**Pseudomonas putida glpK, Glycerol kinase**

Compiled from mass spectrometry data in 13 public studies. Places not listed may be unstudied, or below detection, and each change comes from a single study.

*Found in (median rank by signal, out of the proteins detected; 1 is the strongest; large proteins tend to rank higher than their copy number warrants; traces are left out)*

- cultured cells — rank 840 of 2100 (12 studies, middle half 620 to 1100)

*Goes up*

- engineered Pseudomonas putida KT2440 strain grown in M9 minimal medium; p-coumarate added to D-alanine and L-malate vs D-alanine and L-malate alone: 3.4× (n=3)
- Pseudomonas putida KT2440 strain HGL0496 cultured in M9 glucose medium; isoprenol vs no isoprenol: 2.5× (n=3)
- Pseudomonas putida KT2440 strain HGL0638 cultured in M9 glucose medium; isoprenol vs no isoprenol: 2.9× (n=3)
- Pseudomonas putida KT2440 strain HGL0640 cultured in M9 glucose medium; isoprenol vs no isoprenol: 2.2× (n=3)
- cells of engineered Pseudomonas putida KT2440 strains; evolved strain LSM1 vs parental strain JE3692, both in high sugar mixture medium: 2.2× (n=4)
- Pseudomonas putida KT2440 engineered strain 2595; 24 h vs 8 h in deepwell plates: 1.5× (n=3)
- Pseudomonas putida KT2440 engineered strain 2595; 48 h vs 8 h in tubes: 1.9× (n=3)

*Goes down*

- engineered Pseudomonas putida KT2440 strain grown in M9 minimal medium; L-malate added to D-alanine vs D-alanine alone: 1.7× (n=3)
- Pseudomonas putida KT2440 wild-type strain cultures; acetate vs glucose as carbon source: 2.1× (n=3)
- Pseudomonas putida KT2440 isoprenol-producing CRISPRi strains; CRISPRi of PP_0812, PP_0815 vs control strain: 1.9× (n=3)
- Pseudomonas putida KT2440 isoprenol-producing CRISPRi strains; CRISPRi of PP_0812, PP_1769 vs control strain: 1.7× (n=3)
- Pseudomonas putida KT2440 isoprenol-producing CRISPRi strains; CRISPRi of PP_0812, PP_4189 vs control strain: 3× (n=3)
- Pseudomonas putida KT2440 isoprenol-producing CRISPRi strains; CRISPRi of PP_0813, PP_0814, PP_1769 vs control strain: 2.1× (n=3); this study has 2 more such comparisons
- Pseudomonas putida KT2440 CRISPRi strains engineered for isoprenol production; CRISPRi PP_0368+PP_0528+PP_0812 vs control strain: 2.3× (n=3)
- Pseudomonas putida KT2440 CRISPRi strains engineered for isoprenol production; CRISPRi PP_0368+PP_0751+PP_0812 vs control strain: 1.8× (n=3)
- Pseudomonas putida KT2440 CRISPRi strains engineered for isoprenol production; CRISPRi PP_0368+PP_0751+PP_0813 vs control strain: 1.6× (n=3)
- Pseudomonas putida KT2440 CRISPRi strains engineered for isoprenol production; CRISPRi PP_0368+PP_0751+PP_4189 vs control strain: 2.1× (n=3); this study has 13 more such comparisons
- genome-reduced Pseudomonas putida KT2440 SEM1.4 cells grown on acetate minimal medium; acetate-evolved clone vs parental strain, both grown in 100 mM acetate: 5.5× (n=4)